osm-10 – Major sperm protein in Caenorhabditis elegans [Q22622]

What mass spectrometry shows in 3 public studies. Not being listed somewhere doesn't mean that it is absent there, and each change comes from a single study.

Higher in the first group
UV-B (60 mJ/cm2, 6 h) vs mock treatment, in whole L1 larvae of Caenorhabditis elegans (wild type N2): 1.7× (n=5)
UV-B (60 mJ/cm2, 6 h) vs mock treatment, in whole L1 larvae of Caenorhabditis elegans lin-52(n771) mutants: 1.5× (n=5)

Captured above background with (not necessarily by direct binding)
DAF-16::TurboID pull-down vs control line pull-down, wild-type background, in streptavidin pull-downs of biotinylated proteins from whole Caenorhabditis elegans animals: quantified only in DAF-16 wild type (n=3)
DAF-16::TurboID pull-down in daf-2(e1370) vs control line pull-down, in streptavidin pull-downs of biotinylated proteins from whole Caenorhabditis elegans animals: quantified only in DAF-16 daf-2 (n=3)
SUTU-7::TurboID pull-down in maco-1 mutant vs SEC-61.B TurboID control, in streptavidin pull-downs of biotinylated proteins from whole L4/young adult Caenorhabditis elegans MP3 strain: 2.5× (n=3)